**SPBC14C8.04 – Probable acetolactate synthase small subunit, Schizosaccharomyces pombe [O60086]**

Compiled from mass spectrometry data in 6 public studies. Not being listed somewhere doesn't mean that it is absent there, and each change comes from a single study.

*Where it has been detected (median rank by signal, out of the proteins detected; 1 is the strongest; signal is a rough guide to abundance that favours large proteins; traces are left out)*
cultured cells	no. 450 of 1800 (4 studies, 340 to 610)

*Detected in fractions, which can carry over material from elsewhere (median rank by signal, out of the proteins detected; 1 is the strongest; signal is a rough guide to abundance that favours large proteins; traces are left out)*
cultured cells, culture medium	no. 260 of 2800 (1 study)

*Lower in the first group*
phosphate-free medium for 8 h vs before starvation [Schizosaccharomyces pombe whole-cell lysates]: 1.4x
phosphate-free medium for 12 h vs before starvation [Schizosaccharomyces pombe whole-cell lysates]: 1.3x
phosphate starvation for 12 h vs phosphate-replete medium [culture medium of Schizosaccharomyces pombe cells grown in defined synthetic medium for 12 h]: 2.1x (n=3)